# map1sa – Microtubule-associated protein 1Sa in Danio rerio

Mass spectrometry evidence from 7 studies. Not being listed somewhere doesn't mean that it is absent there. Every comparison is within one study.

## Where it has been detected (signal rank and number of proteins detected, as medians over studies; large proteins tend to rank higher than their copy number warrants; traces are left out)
larval trunk	#890 of 5700 (1 study)
sperm	#1400 of 4700 (1 study)
atrium	#1900 of 5300 (1 study)
embryo	#2400 of 5700 (2 studies, 1500 to 3200)
PAC2 cells	#2700 of 6400 (1 study)
ventricle	#2600 of 5000 (1 study)
larva	#3800 of 6000 (1 study)